== Protein abundance in human Caki-2 renal cell carcinoma cells (1 to 192 of 3270) ==

Caki-2 is a human renal cell carcinoma line. Untreated cells were lysed in urea buffer and digested with trypsin, and the whole-cell lysate was measured by label-free mass spectrometry. This lysate served as background for a phosphotyrosine-based survey of active kinases across several renal cancer lines.

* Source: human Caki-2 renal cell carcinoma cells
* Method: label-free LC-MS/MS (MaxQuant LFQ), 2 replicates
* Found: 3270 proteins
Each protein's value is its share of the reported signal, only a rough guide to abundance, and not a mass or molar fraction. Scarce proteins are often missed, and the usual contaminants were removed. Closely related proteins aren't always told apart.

Vimentin (VIM/PRPH/KRT78): 4.9%; Actin, cytoplasmic 1 (ACTB/POTEKP): 3.8%; Glyceraldehyde-3-phosphate dehydrogenase (GAPDH): 3.2%; Aldo-keto reductase family 1 member C1 (AKR1C1): 2.1%; Pyruvate kinase PKM (PKM): 2%; Alpha-enolase (ENO1): 1.8%; Fructose-bisphosphate aldolase A (ALDOA/ALDOB): 1.7%; L-lactate dehydrogenase A chain (LDHA/LDHAL6A/LDHC): 1.6%; Peroxiredoxin-1 (PRDX1): 1.5%; Myosin-9 (MYH9/ACIN1/MYH4/…): 1.5%; Elongation factor 1-alpha 1 (EEF1A1/EEF1A1P5): 1.5%; Tubulin alpha-1B chain (TUBA1B/TUBA4B): 1.3%; Galectin-1 (LGALS1): 1.2%; Heat shock protein HSP 90-alpha (HSP90AA1/HSP90AA2P/HSP90AA5P/…): 1.2%; Annexin A2 (ANXA2/ANXA2P2): 1.1%; Elongation factor 2 (EEF2): 1.1%; Heat shock cognate 71 kDa protein (HSPA8): 1%.
Alpha-actinin-4 (ACTN4/ACTN3): 1%; Tubulin beta-4B chain (TUBB4B): 1%; Peptidyl-prolyl cis-trans isomerase A (PPIA/PPIAL4F/PPIAL4C/…): 0.95%; Aldo-keto reductase family 1 member B10 (AKR1B10): 0.91%; Phosphoglycerate kinase 1 (PGK1/PGK2): 0.8%; Neuroblast differentiation-associated protein AHNAK (AHNAK/NRIP1): 0.8%; Triosephosphate isomerase (TPI1): 0.68%; Aldo-keto reductase family 1 member B1 (AKR1B1): 0.67%; Filamin-A (FLNA): 0.64%; L-lactate dehydrogenase B chain (LDHB): 0.61%; Heat shock protein HSP 90-beta (HSP90AB1/HSP90AB3P): 0.6%; Histone H2B type 1-D (H2BC5): 0.53%; 60 kDa heat shock protein, mitochondrial (HSPD1): 0.52%; Histone H4 (H4C1): 0.48%; Protein disulfide-isomerase (P4HB): 0.47%; Plectin (PLEC): 0.44%; Nucleophosmin (NPM1): 0.44%.
Profilin-1 (PFN1): 0.43%; Histone H2A type 1-J (H2AC14/H2AC12/H2AJ/…): 0.43%; Nucleoside diphosphate kinase B (NME2/NME2P1): 0.42%; Transketolase (TKT): 0.37%; Prelamin-A/C (LMNA): 0.36%; Heterogeneous nuclear ribonucleoproteins A2/B1 (HNRNPA2B1): 0.34%; Clathrin heavy chain 1 (CLTC): 0.34%; 14-3-3 protein zeta/delta (YWHAZ): 0.34%; UDP-glucose 6-dehydrogenase (UGDH): 0.34%; Ubiquitin carboxyl-terminal hydrolase isozyme L1 (UCHL1): 0.33%; Heterogeneous nuclear ribonucleoprotein A1 (HNRNPA1/HNRNPA1L2): 0.32%; Transaldolase (TALDO1): 0.32%; Phosphoglycerate mutase 1 (PGAM1/PGAM2/PGAM4): 0.32%; Actin, alpha skeletal muscle (ACTA1/ACTC1/ACTG2/…): 0.31%; Calmodulin-3 (CALM3/CALM2/CALM1/…): 0.29%; Eukaryotic initiation factor 4A-I (EIF4A1): 0.29%; Cofilin-1 (CFL1): 0.29%.
Sequestosome-1 (SQSTM1): 0.27%; Endoplasmic reticulum chaperone BiP (HSPA5): 0.26%; Glucose-6-phosphate isomerase (GPI): 0.26%; Nucleolin (NCL): 0.26%; Fascin (FSCN1): 0.26%; Tubulin beta chain (TUBB/TUBB8B): 0.26%; Aldo-keto reductase family 1 member C2 (AKR1C2): 0.25%; Glucose-6-phosphate 1-dehydrogenase (G6PD): 0.25%; Moesin (MSN): 0.25%; Dihydropyrimidinase-related protein 3 (DPYSL3/DPYS): 0.25%; Myosin light polypeptide 6 (MYL6): 0.23%; Small ribosomal subunit protein RACK1 (RACK1): 0.23%; 14-3-3 protein epsilon (YWHAE): 0.23%; Tropomyosin alpha-3 chain (TPM3): 0.23%; Heterogeneous nuclear ribonucleoprotein K (HNRNPK): 0.23%; Thymosin beta-10 (TMSB10): 0.23%; Thioredoxin (TXN): 0.23%.
Spectrin beta chain, non-erythrocytic 1 (SPTBN1): 0.23%; Filamin-B (FLNB): 0.21%; 10 kDa heat shock protein, mitochondrial (HSPE1): 0.21%; ATP-dependent 6-phosphofructokinase, platelet type (PFKP): 0.21%; Annexin A1 (ANXA1): 0.21%; Large ribosomal subunit protein uL4 (RPL4): 0.21%; Protein disulfide-isomerase A3 (PDIA3): 0.2%; Stress-70 protein, mitochondrial (HSPA9): 0.2%; Non-selective voltage-gated ion channel VDAC1 (VDAC1): 0.2%; Heterogeneous nuclear ribonucleoprotein U (HNRNPU): 0.19%; T-complex protein 1 subunit beta (CCT2): 0.19%; Fatty acid synthase (FASN): 0.19%; Chloride intracellular channel protein 1 (CLIC1): 0.19%; Macrophage migration inhibitory factor (MIF): 0.19%; Thioredoxin reductase 1, cytoplasmic (TXNRD1): 0.18%; Calreticulin (CALR): 0.18%; Aldo-keto reductase family 1 member D1 (AKR1D1): 0.18%.
High mobility group protein B1 (HMGB1/HMGB1P1): 0.18%; GTP-binding nuclear protein Ran (RAN): 0.18%; Proliferation-associated protein 2G4 (PA2G4): 0.18%; Transitional endoplasmic reticulum ATPase (VCP): 0.17%; Thymosin beta-4 (TMSB4X): 0.17%; Eukaryotic translation initiation factor 5A-1 (EIF5A/EIF5AL1): 0.17%; Annexin A5 (ANXA5): 0.17%; Elongation factor 1-gamma (EEF1G): 0.17%; Endoplasmin (HSP90B1/HSP90B2P): 0.16%; NAD(P)H dehydrogenase [quinone] 1 (NQO1): 0.16%; Nucleosome assembly protein 1-like 1 (NAP1L1): 0.16%; Small ribosomal subunit protein eS8 (RPS8): 0.16%; Small ribosomal subunit protein uS2 (RPSA): 0.16%; Heat shock protein beta-1 (HSPB1): 0.16%; Fatty acid-binding protein 5 (FABP5/FABP5P3): 0.15%; Myosin regulatory light chain 12A (MYL12A/MYL12B): 0.15%; Carbonyl reductase [NADPH] 1 (CBR1): 0.15%.
Malate dehydrogenase, mitochondrial (MDH2): 0.15%; Cytoplasmic dynein 1 heavy chain 1 (DYNC1H1): 0.15%; Large ribosomal subunit protein eL6 (RPL6): 0.15%; Poly(rC)-binding protein 1 (PCBP1/PCBP4): 0.15%; Aldehyde dehydrogenase 1A1 (ALDH1A1): 0.15%; Glutamine--fructose-6-phosphate aminotransferase [isomerizing] 1 (GFPT1): 0.15%; Small ribosomal subunit protein eS1 (RPS3A): 0.15%; T-complex protein 1 subunit theta (CCT8): 0.14%; Macrophage-capping protein (CAPG): 0.14%; T-complex protein 1 subunit gamma (CCT3): 0.14%; Heterogeneous nuclear ribonucleoprotein H (HNRNPH1): 0.14%; Large ribosomal subunit protein P2 (RPLP2): 0.14%; Probable ATP-dependent RNA helicase DDX5 (DDX5): 0.14%; ATP synthase F(1) complex subunit beta, mitochondrial (ATP5F1B): 0.14%; Large ribosomal subunit protein eL8 (RPL7A): 0.14%; Microtubule-associated protein 1B (MAP1B): 0.13%; Heat shock 70 kDa protein 4 (HSPA4): 0.13%.
Polyadenylate-binding protein 1 (PABPC1/PABPC3/PABPC1L): 0.13%; Small ribosomal subunit protein uS3 (RPS3): 0.13%; Glutathione reductase, mitochondrial (GSR): 0.13%; Elongation factor 1-delta (EEF1D): 0.13%; Heat shock 70 kDa protein 1B (HSPA1B/HSPA1A): 0.13%; Splicing factor, proline- and glutamine-rich (SFPQ): 0.13%; X-ray repair cross-complementing protein 6 (XRCC6): 0.13%; Ras GTPase-activating-like protein IQGAP1 (IQGAP1): 0.13%; Bifunctional purine biosynthesis protein ATIC (ATIC): 0.13%; Signal transducer and activator of transcription 1-alpha/beta (STAT1/STAT4): 0.13%; Adenosylhomocysteinase (AHCY): 0.13%; Large ribosomal subunit protein uL30 (RPL7): 0.13%; Heterogeneous nuclear ribonucleoprotein A3 (HNRNPA3): 0.12%; Spectrin alpha chain, non-erythrocytic 1 (SPTAN1): 0.12%; Peptidyl-prolyl cis-trans isomerase B (PPIB): 0.12%; Protein-glutamine gamma-glutamyltransferase 2 (TGM2/TGM5): 0.12%; Calnexin (CANX): 0.12%.
Heterogeneous nuclear ribonucleoproteins C1/C2 (HNRNPC): 0.12%; Amino acid transporter heavy chain SLC3A2 (SLC3A2): 0.12%; T-complex protein 1 subunit epsilon (CCT5): 0.12%; Protein disulfide-isomerase A4 (PDIA4): 0.12%; Heterogeneous nuclear ribonucleoprotein L (HNRNPL): 0.12%; Ubiquitin-ribosomal protein eS31 fusion protein (RPS27A/UBA52/UBB/…): 0.12%; Prostaglandin E synthase 3 (PTGES3): 0.12%; X-ray repair cross-complementing protein 5 (XRCC5): 0.12%; Glutaminase kidney isoform, mitochondrial (GLS): 0.12%; ADP/ATP translocase 2 (SLC25A5/SLC25A31): 0.11%; Transcription intermediary factor 1-beta (TRIM28): 0.11%; Glutamate dehydrogenase 1, mitochondrial (GLUD1/GLUD2): 0.11%; Vinculin (VCL): 0.11%; T-complex protein 1 subunit eta (CCT7): 0.11%; 14-3-3 protein theta (YWHAQ): 0.11%; Heterogeneous nuclear ribonucleoprotein M (HNRNPM): 0.11%; T-complex protein 1 subunit delta (CCT4): 0.11%.
Large ribosomal subunit protein uL3 (RPL3/RPL3L): 0.11%; Histone H3.2 (H3C15): 0.11%; Large ribosomal subunit protein uL11 (RPL12): 0.11%; ATP synthase F(1) complex subunit alpha, mitochondrial (ATP5F1A): 0.11%; ATP-citrate synthase (ACLY): 0.11%; Malate dehydrogenase, cytoplasmic (MDH1): 0.11%; Protein disulfide-isomerase A6 (PDIA6): 0.11%; Superoxide dismutase [Cu-Zn] (SOD1): 0.11%; Keratin, type II cytoskeletal 8 (KRT8/KRT6C): 0.11%; Peroxiredoxin-6 (PRDX6): 0.11%; WD repeat-containing protein 1 (WDR1): 0.11%; Small ribosomal subunit protein uS5 (RPS2): 0.11%; Large ribosomal subunit protein uL10 (RPLP0/RPLP0P6): 0.11%; Tubulin beta-8 chain (TUBB8): 0.11%; Small ribosomal subunit protein eS12 (RPS12): 0.11%; Transgelin-2 (TAGLN2): 0.1%; Large ribosomal subunit protein uL18 (RPL5): 0.1%.
Importin subunit beta-1 (KPNB1): 0.1%; Glycogen phosphorylase, brain form (PYGB): 0.1%; T-complex protein 1 subunit alpha (TCP1): 0.1%; Histone H1.2 (H1-2/H1-6/H1-1): 0.1%; Transferrin receptor protein 1 (TFRC): 0.1%; Tubulin alpha-1C chain (TUBA1C): 0.099%; T-complex protein 1 subunit zeta (CCT6A): 0.098%; Integrin beta-1 (ITGB1): 0.096%; Rab GDP dissociation inhibitor beta (GDI2): 0.096%; Tropomyosin alpha-4 chain (TPM4): 0.095%; Talin-1 (TLN1): 0.095%; Bifunctional glutamate/proline--tRNA ligase (EPRS1): 0.095%; Exportin-2 (CSE1L): 0.092%; Large ribosomal subunit protein uL1 (RPL10A): 0.092%; Large ribosomal subunit protein eL27 (RPL27): 0.092%; Small ribosomal subunit protein eS4, X isoform (RPS4X/RPS4Y2): 0.092%; ATP-dependent RNA helicase A (DHX9): 0.09%.
Large ribosomal subunit protein eL18 (RPL18): 0.089%; Ran-specific GTPase-activating protein (RANBP1): 0.089%; Leucine-rich PPR motif-containing protein, mitochondrial (LRPPRC): 0.088%; Large ribosomal subunit protein eL13 (RPL13): 0.088%; Fibronectin (FN1): 0.088%.

Several aldo-keto reductases (AKR1C1, AKR1B10 and AKR1B1) rank among the most abundant proteins, alongside vimentin, actin and glycolytic enzymes. Galectin-1 is also prominent.